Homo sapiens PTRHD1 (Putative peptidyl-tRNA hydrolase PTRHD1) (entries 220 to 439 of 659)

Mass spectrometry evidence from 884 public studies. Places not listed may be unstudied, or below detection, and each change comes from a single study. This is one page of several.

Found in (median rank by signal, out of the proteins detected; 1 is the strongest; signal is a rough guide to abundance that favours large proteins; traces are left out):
- vertebra bone marrow  no. 2100 of 5400 (1 study)
- SK-OV-3 cells  no. 1600 of 3400 (6 studies, 370 to 2500)
- RPE1 cells  no. 1900 of 4600 (3 studies, 1700 to 3300)
- WaGa cells (Homo sapiens with Merkel cell polyomavirus)  no. 1800 of 4200 (1 study)
- AML cells  no. 2100 of 5800 (4 studies, 1300 to 3300)
- Hep3B2.1-7 cells  no. 2300 of 6600 (1 study)
- lentoid bodies  no. 2600 of 8700 (1 study)
- iPSC-derived neural cells  no. 2600 of 8300 (1 study)
- urinary bladder  no. 1600 of 3100 (2 studies, 130 to 3000)
- SK-N-BE(2) cells  no. 2300 of 6600 (2 studies, 1700 to 3000)
- OPM-2 cells  no. 2600 of 8100 (1 study)
- HPAF-II cells  no. 1700 of 3400 (2 studies, 610 to 2700)
- HMEC-1 cells  no. 1700 of 3300 (1 study)
- exocrine pancreas  no. 2200 of 5800 (2 studies, 1900 to 2400)
- motor cortex  no. 1600 of 3000 (1 study)
- U251 cells  no. 2300 of 6600 (2 studies, 2300 to 2400)
- HUVEC-CS cells  no. 2200 of 5900 (1 study)
- pancreatic cancer cells  no. 2400 of 7000 (2 studies, 2000 to 2800)
- NB4 cells  no. 2000 of 4900 (2 studies, 1900 to 2200)
- Panc 10.05 cells  no. 2100 of 5500 (1 study)
- colon mucosa  no. 1800 of 3700 (4 studies, 1400 to 2400)
- iPSC-derived astrocytes (Homo sapiens with JC polyomavirus)  no. 2500 of 7600 (1 study)
- OCI-AML3 cells  no. 1900 of 4300 (3 studies, 1400 to 2800)
- Caco-2 cells  no. 2100 of 5200 (5 studies, 560 to 3900)
- K562 cells  no. 2300 of 6100 (17 studies, middle half 1700 to 3400)
- cerebellum  no. 1700 of 3300 (1 study)
- MCF-7 cells  no. 2200 of 5900 (20 studies, middle half 1500 to 3100)
- coronary artery endothelial cells  no. 2000 of 4700 (3 studies, 1500 to 2300)
- hepatocyte-like cells  no. 1700 of 3300 (1 study)
- fibroblastic foci  no. 1500 of 2700 (1 study)
- glioblastoma tumor  no. 1600 of 3100 (1 study)
- OE33 cells  no. 1800 of 3700 (1 study)
- U937 cells  no. 2200 of 5400 (6 studies, 1400 to 3800)
- pluripotent stem cells  no. 2200 of 5600 (1 study)
- OCI-Ly1 cells  no. 2600 of 7900 (1 study)
- left ventricle  no. 2100 of 5000 (5 studies, 1200 to 2300)
- cerebral organoids  no. 2500 of 6800 (5 studies, 2100 to 4100)
- prostate tumor orthograft (Homo sapiens with Mus musculus)  no. 1600 of 3000 (1 study)
- RERF-LC-KJ cells  no. 1700 of 3300 (1 study)
- colon goblet cells  no. 2500 of 6800 (1 study)
- ABC-1 cells  no. 1700 of 3300 (1 study)
- T47D cells  no. 1800 of 3700 (4 studies, 860 to 2200)
- neutrophils  no. 1600 of 2900 (5 studies, 970 to 1900)
- platelets  no. 1700 of 3300 (4 studies, 1300 to 2400)
- chronic lymphocytic leukemia cells  no. 1900 of 3800 (3 studies, 1400 to 2000)
- bronchial epithelial cells  no. 2200 of 5500 (1 study)
- SK-N-SH cells (Homo sapiens with West Nile virus)  no. 1700 of 3200 (1 study)
- THP-1 cells  no. 2200 of 5500 (10 studies, middle half 2000 to 2400)
- MEL202 R625G-DEG cells  no. 2700 of 7900 (1 study)
- double-positive cells  no. 2300 of 5800 (1 study)
- THP-1 cells (Homo sapiens with Mycobacterium marinum)  no. 1700 of 3100 (1 study)
- cardiac organoids  no. 2200 of 5200 (2 studies, 2100 to 2300)
- HaCaT cells  no. 2800 of 8400 (3 studies, 2800 to 3300)
- high-grade glioma  no. 2100 of 4600 (1 study)
- neurons  no. 2300 of 5800 (1 study)
- heart left ventricle  no. 2200 of 5500 (3 studies, 900 to 2800)
- iPSC-derived podocytes  no. 1800 of 3400 (1 study)
- iPSC-derived myoblasts  no. 2300 of 5700 (1 study)
- pancreatic duct-like organoids  no. 2200 of 5200 (2 studies, 2000 to 2300)
- 1321N1 cells  no. 3200 of 11000 (1 study)
- aortic smooth muscle cells  no. 2200 of 5300 (1 study)
- colorectal tumor  no. 1900 of 4000 (3 studies, 1500 to 2700)
- KCNR cells  no. 2900 of 8700 (1 study)
- dental pulp stem cells  no. 2000 of 4400 (1 study)
- DLD-1 cells  no. 2300 of 5600 (6 studies, 1300 to 3800)
- OE19 cells  no. 1700 of 3200 (1 study)
- H441 cells  no. 2700 of 7700 (2 studies, 2500 to 2900)
- LNCaP AI cells  no. 2500 of 6700 (1 study)
- heart  no. 1700 of 3100 (2 studies, 960 to 2500)
- HK-2 cells (Homo sapiens with Severe acute respiratory syndrome coronavirus 2)  no. 2000 of 4300 (1 study)
- BT-20 cells  no. 2400 of 6000 (2 studies, 1300 to 3500)
- ileum  no. 1800 of 3500 (1 study)
- SK-N-SH cells (Homo sapiens with Japanese encephalitis virus)  no. 1700 of 3200 (1 study)
- cultured breast cell line  no. 2600 of 6900 (1 study)
- KG-1 cells  no. 2400 of 6000 (1 study)
- HD-MB03 cells  no. 2000 of 4300 (2 studies, 1600 to 2500)
- MDA-MB-231 cells  no. 2200 of 4900 (19 studies, middle half 1600 to 2600)
- SUM159PT cells  no. 2300 of 5500 (3 studies, 2300 to 2600)
- QH cells  no. 1900 of 3500 (1 study)
- umbilical cord blood  no. 1500 of 2200 (1 study)
- HAP1 cells  no. 2600 of 7000 (7 studies, 980 to 3900)
- MDA-MB-468 cells  no. 2300 of 5400 (4 studies, 1200 to 3000)
- SK-N-SH cells  no. 1800 of 3300 (1 study)
- Expi293F cells  no. 1800 of 3400 (1 study)
- A431/CCKBR cells  no. 1900 of 3500 (1 study)
- brown adipocytes  no. 1700 of 3100 (1 study)
- WM-266-4 cells  no. 1600 of 2500 (1 study)
- Capan-2 cells  no. 1900 of 3700 (2 studies, 1600 to 2200)
- Huh7 cells  no. 2700 of 7400 (9 studies, middle half 1600 to 3600)
- PLB-985 cells  no. 2400 of 5900 (1 study)
- prefrontal cortex  no. 2900 of 8500 (1 study)
- monocytes  no. 1900 of 3400 (2 studies, 1800 to 1900)
- myoblasts  no. 1800 of 3400 (1 study)
- SiHa cells (Homo sapiens with Human papillomavirus type 16)  no. 2000 of 3900 (1 study)
- lung tumor  no. 2200 of 4700 (5 studies, 1500 to 3800)
- tonsil  no. 2200 of 5000 (1 study)
- hepatocytes  no. 2000 of 4100 (7 studies, 1700 to 2900)
- skin fibroblasts  no. 2100 of 4500 (3 studies, 1300 to 3000)
- HPNE cells  no. 2200 of 4900 (1 study)
- LS174T cells  no. 2500 of 6000 (1 study)
- U1 cells (Homo sapiens with Human immunodeficiency virus 1)  no. 2600 of 6400 (1 study)
- Huh7 cells (Homo sapiens with Severe acute respiratory syndrome coronavirus 2)  no. 2500 of 5900 (2 studies, 810 to 4100)
- myoblasts (Homo sapiens with Zika virus)  no. 1800 of 3300 (1 study)
- HepAD38 cells  no. 2100 of 4400 (1 study)
- telencephalic organoids  no. 2500 of 5900 (1 study)
- pancreatic islets  no. 2200 of 4700 (3 studies, 2100 to 2400)
- blood neutrophils  no. 1900 of 3400 (4 studies, 680 to 2400)
- skin  no. 2300 of 5200 (3 studies, 2000 to 3200)
- occipital cortex  no. 2000 of 3800 (1 study)
- hepatocyte spheroids  no. 1800 of 3200 (3 studies, 1700 to 2500)
- 293T cells  no. 2400 of 5400 (2 studies, 1600 to 3200)
- pluripotent stem cell-derived neurons  no. 2100 of 4100 (1 study)
- retinal pigment epithelium  no. 2700 of 7100 (1 study)
- 22Rv1 cells  no. 2500 of 6000 (5 studies, 2000 to 3600)
- coronary artery smooth muscle cells  no. 2000 of 3800 (1 study)
- H1975 cells  no. 1800 of 3000 (1 study)
- mesenchymal stem cells  no. 1900 of 3300 (1 study)
- SU-DIPGXIII cells  no. 1700 of 2600 (1 study)
- internal thoracic artery endothelial cells  no. 1800 of 3000 (1 study)
- white matter  no. 2400 of 5200 (2 studies, 1200 to 3500)
- hTERT RPE-1 cells  no. 2400 of 5500 (2 studies, 1400 to 3500)
- circulating osteoprogenitor cells  no. 1800 of 2900 (1 study)
- medulloblastoma  no. 2900 of 7700 (2 studies, 2300 to 3500)
- AC16 cells  no. 2700 of 6500 (2 studies, 2300 to 3100)
- frontal cortex  no. 2000 of 3700 (3 studies, 1500 to 4700)
- conventional CD4+ T cells  no. 1800 of 3000 (1 study)
- embryonic stem cells  no. 3000 of 8100 (4 studies, 880 to 4400)
- paraganglioma  no. 2000 of 3500 (1 study)
- OV81.2 cells  no. 2900 of 7200 (1 study)
- thymus  no. 1900 of 3100 (1 study)
- NCI-H660 cells  no. 3300 of 9500 (1 study)
- BJ-5ta cells  no. 2700 of 6400 (1 study)
- monocyte-derived macrophages  no. 2600 of 5800 (5 studies, 1400 to 3900)
- iPSC-derived retinal pigment epithelium  no. 3000 of 7600 (1 study)
- GAMG cells  no. 2800 of 7000 (2 studies, 1900 to 3800)
- BT40 cells  no. 2300 of 4600 (1 study)
- cerebral cortex  no. 2500 of 5500 (3 studies, 2400 to 3200)
- placenta  no. 1700 of 2500 (1 study)
- peripheral blood mononuclear cells  no. 2700 of 6100 (4 studies, 960 to 3900)
- cancer-associated fibroblasts  no. 2800 of 6700 (2 studies, 2600 to 3000)
- colorectal adenoma  no. 2500 of 5200 (2 studies, 2400 to 2600)
- Caki-2 cells  no. 2000 of 3300 (1 study)
- myotubes  no. 2400 of 4800 (1 study)
- A549 cells (Homo sapiens with Simian adenovirus Y25 with Severe acute respiratory syndrome coronavirus 2)  no. 2800 of 6400 (1 study)
- synovial membrane  no. 2900 of 7000 (1 study)
- honeycomb cyst airway  no. 2100 of 3500 (1 study)
- peripheral blood leukocytes  no. 2200 of 4100 (1 study)
- H1299 cells  no. 3000 of 7500 (2 studies, 2000 to 4000)
- KMS-34 cells  no. 2400 of 4700 (1 study)
- Mast97 cells  no. 3300 of 8700 (1 study)
- SQ20B cells  no. 2000 of 3200 (1 study)
- temporal cortex  no. 2400 of 4800 (2 studies, 2200 to 2700)
- liver  no. 2400 of 4800 (15 studies, middle half 2000 to 2700)
- H4 cells  no. 2500 of 5100 (1 study)
- ES-2 cells  no. 2500 of 4800 (1 study)
- esophagus  no. 2800 of 5900 (2 studies, 2700 to 2800)
- MKL-1 cells (Homo sapiens with Merkel cell polyomavirus)  no. 2200 of 3900 (1 study)
- keratinocytes  no. 2200 of 3700 (2 studies, 2100 to 2300)
- adipose-derived stem cells  no. 2000 of 3100 (1 study)
- low-density neutrophils  no. 2100 of 3200 (1 study)
- SW620 cells  no. 3000 of 6700 (4 studies, 1900 to 3500)
- dermal microvascular endothelial cells  no. 3000 of 6700 (2 studies, 2500 to 3400)
- SD-1 cells  no. 2700 of 5700 (1 study)
- CD3+ T cells  no. 2000 of 3100 (1 study)
- regulatory T cells  no. 2000 of 3100 (1 study)
- K029A cells  no. 3000 of 6600 (1 study)
- SK-MEL-2 cells  no. 3000 of 6600 (1 study)
- peripheral blood leukemia cells  no. 2800 of 5600 (3 studies, 2400 to 3400)
- umbilical vein endothelial cells  no. 2800 of 5900 (3 studies, 2000 to 2900)
- HaCaT cells (Homo sapiens with Human alphaherpesvirus 1)  no. 2800 of 5800 (1 study)
- iPSC-derived cardiac cells  no. 3000 of 6800 (1 study)
- stem cell-derived cerebral organoids  no. 2700 of 5600 (1 study)
- MDA-MB-415 cells  no. 2300 of 4000 (1 study)
- medulla oblongata  no. 2000 of 2900 (1 study)
- cortical organoids  no. 2900 of 6100 (1 study)
- iPSC-derived microglia  no. 3000 of 6500 (3 studies, 1800 to 4100)
- HL-60 cells  no. 2800 of 5700 (3 studies, 2200 to 3800)
- low-grade serous ovarian carcinoma cell lines  no. 2700 of 5500 (1 study)
- CD34+ bone marrow cells  no. 2400 of 4100 (1 study)
- NCI-H1975 cells  no. 3300 of 7900 (1 study)
- RC-K8 cells  no. 3300 of 7800 (1 study)
- 293T cells (Homo sapiens with Severe acute respiratory syndrome coronavirus 2)  no. 3300 of 7600 (1 study)
- HPAC cells  no. 2900 of 6100 (1 study)
- placental villi  no. 2100 of 3200 (1 study)
- SW1463 cells  no. 3500 of 8600 (1 study)
- bone marrow plasma cells  no. 2700 of 4900 (2 studies, 2000 to 3400)
- ARPE-19 cells  no. 3100 of 6600 (2 studies, 2400 to 3800)
- meninges  no. 2100 of 3100 (1 study)
- breast tumor  no. 2900 of 5800 (2 studies, 2700 to 3000)
- HMy2.C1R cells  no. 3300 of 7700 (1 study)
- HMC3 cells  no. 3400 of 8100 (2 studies, 3300 to 3500)
- LM3 cells  no. 2800 of 5300 (1 study)
- breast  no. 3100 of 6600 (2 studies, 2600 to 3600)
- ML-2 cells  no. 2900 of 5800 (1 study)
- skeletal muscle myotubes  no. 2300 of 3600 (1 study)
- kidney cortex  no. 3000 of 6200 (1 study)
- SCaBER cells  no. 2800 of 5400 (1 study)
- HFFF2 cells  no. 3100 of 6700 (1 study)
- SeAx cells  no. 2300 of 3500 (1 study)
- EA.hy926 cells  no. 3400 of 7900 (2 studies, 1900 to 5000)
- Caco-2 cells (Homo sapiens with Severe acute respiratory syndrome coronavirus 2)  no. 2700 of 5100 (4 studies, 950 to 4000)
- colon  no. 2600 of 4600 (4 studies, 2100 to 3100)
- transplanted colon organoids  no. 2600 of 4700 (1 study)
- MCF10A cells  no. 3300 of 7200 (5 studies, 1600 to 5000)
- cultured cancer cells  no. 3500 of 8300 (1 study)
- spleen  no. 2200 of 3200 (1 study)
- LP-1 cells  no. 3500 of 8100 (1 study)
- prostate cancer organoids  no. 3300 of 7100 (1 study)
- MEG-01 cells  no. 3300 of 7400 (1 study)
- medulloblastoma tumor  no. 3600 of 8300 (1 study)
- premotor cortex  no. 2400 of 3700 (1 study)
- A431 cells  no. 3100 of 6200 (4 studies, 610 to 4700)
- HCT116 cells  no. 3000 of 6000 (20 studies, middle half 2400 to 3400)
- mesangial cells  no. 3200 of 6800 (1 study)
- SCC61 cells  no. 2300 of 3300 (1 study)
- ECRF24 cells  no. 2300 of 3300 (1 study)
- intestinal epithelial cell monolayers  no. 2900 of 5500 (1 study)
- peripheral blood AML blasts  no. 2900 of 5500 (1 study)
- RKO cells  no. 3300 of 7000 (3 studies, 3000 to 4100)
- cardiac fibroblasts  no. 2500 of 3900 (1 study)